Title: Lipophilic metabolites in fasting plasma of adults with overweight or obesity

Plasma was collected after an overnight fast, 30 minutes before a 72-hour saline (placebo) infusion, from healthy adults with overweight or obesity in a glucagon infusion trial. The methanol extract was analysed by reversed-phase liquid chromatography–mass spectrometry in positive mode, with a method tuned to less polar compounds.

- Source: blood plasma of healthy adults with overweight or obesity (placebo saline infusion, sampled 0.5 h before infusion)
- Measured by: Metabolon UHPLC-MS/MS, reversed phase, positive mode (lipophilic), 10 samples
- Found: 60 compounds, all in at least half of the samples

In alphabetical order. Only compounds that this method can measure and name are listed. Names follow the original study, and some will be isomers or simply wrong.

name	found_in
alpha-Tocopherol	10/10
Arachidonoylcholine	10/10
beta-Cryptoxanthin	10/10
beta-Sitosterol	9/10
Bilirubin (tentative)	10/10
Biliverdin	10/10
Campesterol	9/10
CAR 10:0	10/10
CAR 10:0;OH	10/10
CAR 10:1	10/10
CAR 11:1	10/10
CAR 12:0	10/10
CAR 12:1	10/10
CAR 14:0	10/10
CAR 14:1 (tentative)	10/10
CAR 16:0	10/10
CAR 16:1 (tentative)	10/10
CAR 17:0 (tentative)	10/10
CAR 18:0	10/10
CAR 18:0;DC (tentative)	10/10
CAR 18:1	10/10
CAR 18:1;DC (tentative)	10/10
CAR 18:1;OH	10/10
CAR 18:2 (tentative)	10/10
CAR 18:3 (tentative)	10/10
CAR 20:0 (tentative)	9/10
CAR 20:1 (tentative)	10/10
CAR 20:2 (tentative)	10/10
CAR 20:3 (tentative)	10/10
CAR 20:4	10/10
CAR 22:0 (tentative)	9/10
CAR 22:4 (tentative)	9/10
CAR 22:6 (tentative)	7/10
CAR 24:0 (tentative)	10/10
CAR 24:1 (tentative)	10/10
CAR 26:0 (tentative)	10/10
CAR 26:1 (tentative)	10/10
CAR 8:0	10/10
CAR 9:0	10/10
Carotene diol	10/10
Cholesterol	10/10
delta-Tocopherol	8/10
Dihomo-linolenoylcholine	10/10
Docosahexaenoylcholine	10/10
gamma-Tocopherol or beta-Tocopherol	10/10
Heme	10/10
Linoleoylcholine (tentative)	10/10
LPS 18:1	10/10
Oleoylcholine	10/10
Palmitoylcholine	10/10
PE-Cer 18:1;O2/16:0	10/10
Piperine	10/10
PS 18:0_18:1	9/10
Retinal	10/10
Retinol	10/10
Solanidine	5/10
Sphingadienine	7/10
Sphinganine	10/10
Sphingosine	10/10
Stearoylcholine (tentative)	10/10

Long-chain acylcarnitines, the carriers that shuttle fatty acids into mitochondria, make up much of the list. Fat-soluble vitamins (retinol and tocopherols), carotenoids such as beta-cryptoxanthin, plant sterols and the heme breakdown products biliverdin and bilirubin also appear.